## nca-1 – Calcium-transporting ATPase, Neurospora crassa

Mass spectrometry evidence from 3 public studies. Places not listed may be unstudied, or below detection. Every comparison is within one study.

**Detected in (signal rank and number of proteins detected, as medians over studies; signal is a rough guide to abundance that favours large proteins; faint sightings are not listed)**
mycelium | #630 of 3600 (1 study)
cultured cells | #730 of 3200 (2 studies, 640 to 810)
conidia | #1000 of 3600 (1 study)